Arabidopsis thaliana At5g39120 (Germin-like protein subfamily 1 member 15)

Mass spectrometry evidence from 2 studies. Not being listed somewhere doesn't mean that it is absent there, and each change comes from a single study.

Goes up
- Arabidopsis thaliana Col-0 plants | nitrogen starvation vs control with nitrogen | 10-fold (n=4)
- Arabidopsis thaliana plants | nitrogen starvation vs control with nitrogen, in atg5 knockout | 9.2-fold (n=4)
- Arabidopsis thaliana plants | nitrogen starvation vs control with nitrogen, in atg7 knockout | 11-fold (n=4)
- Arabidopsis thaliana plants | nitrogen starvation vs control with nitrogen, in atg8 nine-gene mutant | 7.8-fold (n=4)

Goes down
- roots of 11-day-old Arabidopsis thaliana seedlings | 10 mM KNO3 vs 1 mM KNO3, in anac mutant | 870-fold (n=3)